RAS protein activator like 1 (Rasal1) in Rattus norvegicus

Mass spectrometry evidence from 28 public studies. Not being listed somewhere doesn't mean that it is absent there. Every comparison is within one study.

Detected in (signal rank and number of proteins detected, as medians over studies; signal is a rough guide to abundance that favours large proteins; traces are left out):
- medial prefrontal cortex | no. 510 of 4500 (1 study)
- medial amygdala | no. 540 of 4500 (1 study)
- frontal cortex | no. 690 of 5800 (2 studies, 410 to 970)
- hippocampus | no. 660 of 4200 (10 studies, middle half 570 to 940)
- nucleus accumbens | no. 790 of 5900 (2 studies, 440 to 1100)
- neocortex | no. 830 of 3300 (1 study)
- brain | no. 1400 of 3600 (4 studies, 520 to 1800)
- neurointermediate lobe of pituitary | no. 2100 of 7400 (2 studies)
- cortical neurons | no. 1800 of 4700 (1 study)
- cerebral cortex | no. 1700 of 3900 (1 study)
- submandibular gland | no. 2800 of 4700 (1 study)
- spinal cord | no. 3500 of 7100 (1 study)

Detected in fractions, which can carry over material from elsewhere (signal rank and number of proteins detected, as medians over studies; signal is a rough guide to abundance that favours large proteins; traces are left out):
- brain, synaptic vesicles | no. 110 of 2300 (2 studies, 100 to 120)
- frontal cortex, synaptosomes | no. 420 of 6700 (1 study)
- hippocampus, synaptosomes | no. 360 of 2100 (1 study)
- hippocampus, synaptoneurosomes | no. 640 of 3800 (1 study)

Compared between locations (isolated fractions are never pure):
- synaptic vesicle fraction vs synaptosome fraction, in Rattus norvegicus brain: 21x higher (n=3)